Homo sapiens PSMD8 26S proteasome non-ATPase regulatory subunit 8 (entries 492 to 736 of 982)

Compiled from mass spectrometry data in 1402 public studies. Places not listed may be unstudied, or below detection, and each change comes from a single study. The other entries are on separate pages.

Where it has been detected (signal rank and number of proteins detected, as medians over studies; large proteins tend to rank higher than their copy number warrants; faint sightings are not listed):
- EGI-1 cells; #1400 of 5800 (1 study)
- dermal microvascular endothelial cells; #1500 of 6700 (2 studies, 1400 to 1600)
- A549 cells (Homo sapiens with Severe acute respiratory syndrome coronavirus 2); #1200 of 4100 (4 studies, 900 to 1500)
- CD4+ T cells; #1300 of 5200 (4 studies, 1200 to 2200)
- parietal cortex; #1100 of 3700 (1 study)
- mature monocyte-derived dendritic cells (Homo sapiens with human herpesvirus 2); #1100 of 3800 (1 study)
- reticulocytes; #620 of 1200 (1 study)
- mesenchymal stem cells; #1300 of 4800 (4 studies, 810 to 1800)
- SaOS-2 cells; #1300 of 5400 (2 studies, 880 to 1800)
- retinal pigment epithelium; #1500 of 7100 (1 study)
- urine; #880 of 2300 (2 studies, 520 to 1200)
- HaCaT cells; #1300 of 4900 (6 studies, 620 to 2700)
- nasal epithelium ALI culture (Homo sapiens with Severe acute respiratory syndrome coronavirus 2); #1200 of 4300 (1 study)
- A431/CCKBR cells; #1100 of 3500 (1 study)
- TEX cells; #1500 of 6800 (1 study)
- Expi293F cells; #1100 of 3400 (1 study)
- Caco-2 cells (Homo sapiens with Severe acute respiratory syndrome coronavirus 2); #1300 of 5100 (4 studies, 810 to 1600)
- colon goblet cells; #1500 of 6800 (1 study)
- bone marrow stromal stem cells; #1100 of 3700 (1 study)
- H1792 cells; #990 of 2900 (1 study)
- iPSC-derived endothelial cells; #1500 of 6700 (1 study)
- myoblasts (Homo sapiens with Zika virus); #1100 of 3300 (1 study)
- lung; #1200 of 4000 (8 studies, middle half 1100 to 1200)
- head and neck squamous cell carcinoma tumor; #1800 of 9200 (1 study)
- skin; #1100 of 3400 (9 studies, middle half 940 to 1500)
- MO3.13 cells; #1000 of 3200 (1 study)
- hepatocyte spheroids; #1000 of 3200 (3 studies, 650 to 1600)
- adipose-derived stem cells; #1000 of 3100 (1 study)
- colorectal tumor; #1200 of 4000 (5 studies, 1000 to 1500)
- myospheres; #920 of 2500 (1 study)
- pancreas; #1300 of 4500 (5 studies, 730 to 1300)
- endometrial stromal cells; #660 of 1300 (1 study)
- A549 cells (Homo sapiens with Simian adenovirus Y25 with Severe acute respiratory syndrome coronavirus 2); #1500 of 6400 (1 study)
- skeletal muscle fibers; #830 of 2000 (4 studies, 660 to 1300)
- patient-derived glioblastoma cells; #1200 of 4100 (1 study)
- ME-1 cells; #1400 of 5800 (1 study)
- type 2 skeletal muscle fibers; #820 of 1900 (1 study)
- Huh7 cells (Homo sapiens with SARS coronavirus); #1500 of 6500 (1 study)
- bladder cancer cell lines; #1300 of 4900 (1 study)
- pancreatic cancer cells; #1500 of 6300 (3 studies, 950 to 2100)
- COR-L24 cells; #1700 of 8500 (1 study)
- A1847 cells; #1200 of 4400 (1 study)
- hippocampal graft (Homo sapiens with Mus musculus); #1600 of 7600 (1 study)
- carotid atherosclerotic plaque; #1000 of 3000 (2 studies, 980 to 1100)
- luminal progenitor cells; #1400 of 5800 (1 study)
- platelets; #1100 of 3500 (5 studies, 670 to 1800)
- iPSC-derived podocytes; #1100 of 3400 (1 study)
- PL45 cells; #950 of 2500 (1 study)
- peripheral blood leukemia cells; #1400 of 5600 (3 studies, 1400 to 1600)
- RCC4 cells; #1500 of 6300 (1 study)
- SCC-25 cells; #1100 of 3300 (1 study)
- Tig120 fibroblasts; #1100 of 3500 (1 study)
- perirhinal cortex; #1300 of 4900 (1 study)
- BT12 cells; #930 of 2400 (1 study)
- H460 cells; #1300 of 4800 (2 studies, 1100 to 1600)
- occipital cortex; #1200 of 3800 (1 study)
- Caco-2 cells; #1300 of 4900 (6 studies, 890 to 2300)
- ALL-SIL cells; #1100 of 3300 (1 study)
- LNCaP-abl cells; #840 of 1900 (1 study)
- pluripotent stem cell-derived neurons; #1200 of 4100 (1 study)
- cardiac microtissue; #1100 of 3300 (1 study)
- subcutaneous adipose tissue; #1100 of 3100 (4 studies, 450 to 1300)
- thyroid gland; #1200 of 4100 (2 studies, 1100 to 1400)
- BT-549 cells; #1500 of 5900 (4 studies, 560 to 1800)
- ERα-CALUX cells; #1300 of 4700 (1 study)
- SK-N-SH cells (Homo sapiens with Japanese encephalitis virus); #1100 of 3200 (1 study)
- SK-N-SH cells; #1100 of 3300 (1 study)
- HFFF-TERT fibroblasts (Homo sapiens with Human betaherpesvirus 5); #1600 of 7000 (2 studies, 1400 to 1900)
- breast tumor; #1300 of 4100 (7 studies, 1100 to 3100)
- AML blasts; #1500 of 5800 (2 studies, 1300 to 1700)
- CA1 region of hippocampus; #1400 of 5300 (1 study)
- liver metastasis; #1700 of 7000 (1 study)
- nasal mucosa; #1200 of 4000 (1 study)
- monocyte-derived macrophages; #1300 of 4300 (9 studies, middle half 920 to 1500)
- pancreatic stroma; #1400 of 5300 (1 study)
- VM-Cub-1 cells; #970 of 2400 (1 study)
- OMM2.3 cells; #1100 of 3300 (1 study)
- HPAC cells; #970 of 2400 (3 studies, 960 to 1500)
- granulosa cells; #1300 of 4000 (4 studies, 1100 to 1900)
- skeletal muscle; #1000 of 2600 (12 studies, middle half 750 to 1100)
- HEK293T cells (Homo sapiens with Severe acute respiratory syndrome coronavirus 2); #1400 of 5200 (1 study)
- skeletal muscle myotubes; #1200 of 3400 (2 studies, 990 to 1300)
- colon; #1300 of 4400 (7 studies, 1100 to 2000)
- 2-cell embryo; #1600 of 6100 (1 study)
- hepatocytes; #1200 of 3500 (7 studies, 760 to 1400)
- HSC-6 cells; #1100 of 3200 (1 study)
- LM3 cells; #1500 of 5300 (1 study)
- MEL202 R625G-DEG cells; #1800 of 7900 (1 study)
- myocardium; #1100 of 2800 (1 study)
- glioblastoma primary cells; #1100 of 3200 (1 study)
- CD8+ T cell clones; #1100 of 2800 (1 study)
- SW1990 cells; #1700 of 7000 (1 study)
- macrophages; #1200 of 3600 (2 studies, 1200 to 1300)
- differentiated SH-SY5Y cells; #740 of 1300 (1 study)
- SNU-387 cells; #1600 of 6300 (2 studies, 980 to 2300)
- cortical neurons; #950 of 2200 (1 study)
- cancer cell lines; #1700 of 6900 (2 studies, 1200 to 2200)
- liver; #1400 of 4700 (21 studies, middle half 1200 to 1700)
- breast; #1300 of 4200 (4 studies, 1100 to 1700)
- lung tumor; #1400 of 4700 (5 studies, 1200 to 1600)
- RT-112 cells; #1000 of 2600 (2 studies, 830 to 1300)
- WPMY-1 cells; #1100 of 3100 (1 study)
- CD34+ bone marrow cells; #1300 of 4100 (1 study)
- OCI-AML3 cells; #1400 of 4300 (3 studies, 1300 to 1400)
- DKFZ-BT40 cells; #1600 of 5600 (1 study)
- colorectal adenoma; #1500 of 5200 (2 studies, 1400 to 1600)
- synovial membrane; #1700 of 7000 (1 study)
- HGEK-16 gingival keratinocytes (Homo sapiens with Aggregatibacter actinomycetemcomitans); #1200 of 3300 (1 study)
- seminal vesicle; #890 of 1800 (1 study)
- testis; #1600 of 5700 (1 study)
- jejunal enterocytes; #1600 of 6200 (1 study)
- placenta; #830 of 1500 (2 studies, 750 to 910)
- monocytes; #1100 of 2900 (4 studies, 680 to 2700)
- mural thrombus; #880 of 1700 (1 study)
- prefrontal cortex; #2000 of 8500 (1 study)
- MDA-MB-436 cells; #860 of 1600 (1 study)
- urinary bladder; #1400 of 4600 (1 study)
- entorhinal cortex; #1500 of 4800 (1 study)
- HPDE cells; #1100 of 2500 (1 study)
- Hs 766T cells; #1000 of 2400 (2 studies, 1000 to 1100)
- cerebral cortex; #1600 of 5500 (5 studies, 1000 to 1700)
- embryoid bodies; #1800 of 7200 (1 study)
- meningioma; #990 of 2100 (1 study)
- TIG-3 cells; #1800 of 6700 (1 study)
- low-grade serous ovarian carcinoma cell lines; #1600 of 5500 (1 study)
- ovary; #1300 of 3600 (2 studies, 1100 to 1500)
- Capan-2 cells; #1100 of 2400 (3 studies, 1000 to 1100)
- UPMM2 cells; #1200 of 3000 (1 study)
- intrahepatic cholangiocarcinoma cell lines; #1100 of 2700 (1 study)
- transplanted colon organoids; #1500 of 4700 (1 study)
- naive B cells; #1200 of 3300 (2 studies, 1200 to 1300)
- blood platelets; #1200 of 3200 (3 studies, 820 to 1400)
- SW1710 cells; #1100 of 2500 (1 study)
- coronary artery smooth muscle cells; #1300 of 3600 (2 studies, 1200 to 1500)
- substantia nigra; #1500 of 5000 (2 studies, 1200 to 1900)
- fibroblastic foci; #790 of 1300 (1 study)
- HMy2.C1R cells; #1900 of 7700 (1 study)
- HPAF-II cells; #1100 of 2700 (3 studies, 560 to 1200)
- skin-derived mast cells; #1400 of 4100 (1 study)
- UPMM3 cells; #1300 of 3200 (1 study)
- HepaRG cells; #1100 of 2300 (2 studies, 940 to 1200)
- HGEK-16 gingival keratinocytes (Homo sapiens with Aggregatibacter aphrophilus); #1300 of 3300 (1 study)
- bile duct; #1500 of 4600 (1 study)
- diffuse intrinsic pontine glioma cells; #1100 of 2600 (1 study)
- vertebra bone marrow; #1600 of 5400 (1 study)
- THP-1 cells (Homo sapiens with Mycobacterium marinum); #1200 of 3100 (1 study)
- gingival epithelial cells; #750 of 1100 (1 study)
- CD8+ T cells; #1100 of 2600 (3 studies, 780 to 1300)
- C-33 A cells; #830 of 1400 (1 study)
- SUIT-2 cells; #1100 of 2300 (2 studies, 930 to 1200)
- OV231 cells; #1900 of 7200 (1 study)
- QBI-293 cells; #1900 of 7000 (1 study)
- HK-2 cells; #1500 of 4600 (2 studies, 1400 to 1700)
- meibomian gland carcinoma cells; #1400 of 3800 (1 study)
- acute myeloid leukemia cells; #1500 of 4300 (1 study)
- ovarian clear cell carcinoma cells; #1800 of 6100 (1 study)
- neural stem cell spheroids; #1200 of 2600 (1 study)
- regulatory T cells; #1300 of 3100 (1 study)
- gingival crevicular fluid (Homo sapiens with microbial community); #1100 of 2500 (1 study)
- meninges; #1200 of 2800 (2 studies, 1000 to 1400)
- paraganglioma; #1400 of 3500 (1 study)
- HaCaT cells (Homo sapiens with Human alphaherpesvirus 1); #1800 of 5800 (1 study)
- lung microvascular endothelial cells; #1600 of 4600 (1 study)
- CD3+ T cells; #1300 of 3100 (1 study)
- anus; #1200 of 2600 (1 study)
- BeWo b30 cells; #1500 of 4000 (1 study)
- skin mast cells; #1300 of 2900 (1 study)
- glioblastoma tumor; #1300 of 3100 (1 study)
- DKFZ-BT66 cells; #1800 of 5700 (1 study)
- urothelial tumoroids; #1400 of 3800 (1 study)
- 92-1 cells; #1300 of 2900 (1 study)
- trophectoderm stem cells; #1300 of 3000 (1 study)
- lymphoblastoid cells; #1400 of 3600 (2 studies, 1200 to 1600)
- naive pluripotent stem cells; #1500 of 4300 (1 study)
- NCI-H292 cells; #1100 of 2000 (1 study)
- KBM-7 cells; #2100 of 7500 (1 study)
- mammary epithelial and breast cancer cell lines; #1500 of 4300 (1 study)
- thymus; #1300 of 3100 (1 study)
- MKN45 cells; #1200 of 2400 (1 study)
- menstrual blood-derived mesenchymal stem cells; #850 of 1300 (1 study)
- HGEK-16 gingival keratinocytes; #1300 of 3100 (1 study)
- CFPAC-1 cells; #1100 of 2200 (2 studies, 1000 to 1200)
- visceral adipose tissue; #1100 of 2300 (1 study)
- brain; #1600 of 4700 (5 studies, 980 to 1700)
- NALM-6 cells; #2200 of 8100 (1 study)
- H4 cells; #1700 of 5100 (1 study)
- Patu-T cells; #1300 of 2800 (1 study)
- ileum; #1400 of 3500 (1 study)
- AC16 cells (Homo sapiens with Severe acute respiratory syndrome coronavirus 2); #1600 of 4400 (1 study)
- kidney organoids; #1500 of 3800 (2 studies, 1300 to 1700)
- right atrium; #1700 of 5200 (2 studies, 1300 to 2200)
- occipital artery; #1600 of 4200 (1 study)
- SU-DIPGXIII cells; #1200 of 2600 (1 study)
- ocular surface; #960 of 1600 (1 study)
- adipose tissue mast cells; #1300 of 3000 (1 study)
- upper respiratory tract swabs (Homo sapiens with Severe acute respiratory syndrome coronavirus 2); #840 of 1200 (1 study)
- peripheral blood AML blasts; #1800 of 5500 (1 study)
- Burkitt lymphoma tumor; #1700 of 4900 (1 study)
- exocrine pancreas parenchyma; #1200 of 2500 (1 study)
- Flp-In T-REx 293 cells; #2200 of 8300 (1 study)
- amygdala; #1000 of 1700 (1 study)
- low-density neutrophils; #1400 of 3200 (1 study)
- RH36 cells; #1600 of 4300 (1 study)
- cerebellum; #1500 of 3700 (4 studies, 1300 to 1900)
- HGEK-16 gingival keratinocytes (Homo sapiens with Aggregatibacter aphrophilus with Aggregatibacter actinomycetemcomitans); #1400 of 3300 (1 study)
- mature scar; #920 of 1400 (1 study)
- fibroblasts (Homo sapiens with Murine respirovirus); #2100 of 7300 (1 study)
- white matter; #1500 of 3600 (3 studies, 1200 to 1900)
- peripheral blood leukocytes; #1600 of 4100 (1 study)
- conventional CD4+ T cells; #1400 of 3000 (1 study)
- lung alveoli; #1000 of 1700 (1 study)
- nasal secretions; #930 of 1400 (1 study)
- OE33 cells; #1700 of 4600 (2 studies, 1100 to 2300)
- NUGC-4 cells; #1200 of 2300 (1 study)
- placental villi; #1400 of 3200 (1 study)
- Kasumi-1 cells; #1700 of 4500 (3 studies, 1400 to 2000)
- WM-266-4 cells; #1200 of 2500 (1 study)
- high-grade glioma; #1500 of 3500 (2 studies, 1200 to 1700)
- peripheral blood mononuclear cells; #1900 of 5900 (5 studies, 1500 to 2000)
- neutrophils; #1400 of 2900 (5 studies, 710 to 1700)
- esophageal epithelium; #1300 of 2500 (1 study)
- surgical drain fluid; #1000 of 1700 (1 study)
- endometrium; #1600 of 4000 (1 study)
- cytotrophoblast progenitor cells; #1400 of 2900 (1 study)
- pancreatic tumor epithelium; #1400 of 3200 (1 study)
- PANC-1 and stellate cell co-culture; #1200 of 2200 (1 study)
- HCCLM3 cells; #2000 of 5800 (1 study)
- MKN cells; #1200 of 2200 (1 study)
- placental villi (Homo sapiens with Zika virus); #1500 of 3200 (1 study)
- C-28/I2 cells; #1600 of 3800 (1 study)
- air-liquid interface bronchial epithelial cultures (Homo sapiens with Rhinovirus C); #1100 of 1900 (1 study)
- BPH1 cells; #1000 of 1600 (1 study)
- colon mucosa; #1600 of 3700 (4 studies, 1400 to 2200)
- B-ALL cells; #1100 of 1800 (1 study)
- colorectal cancer organoids; #2100 of 6200 (3 studies, 600 to 2300)
- kidney; #1700 of 3900 (5 studies, 950 to 2300)
- olfactory bulb; #1400 of 2700 (1 study)
- RPMI-8226 cells; #2100 of 6200 (2 studies, 1400 to 2800)
- left ventricle; #1900 of 5000 (5 studies, 1100 to 2600)
- tumor interstitial fluid; #1300 of 2200 (1 study)
- B cells; #1400 of 2900 (3 studies, 1300 to 2700)
- thoracic aorta; #2200 of 6800 (1 study)
- H1975 cells; #1500 of 3000 (1 study)
- sputum; #1400 of 2600 (1 study)
- heart; #1800 of 4200 (3 studies, 1000 to 1900)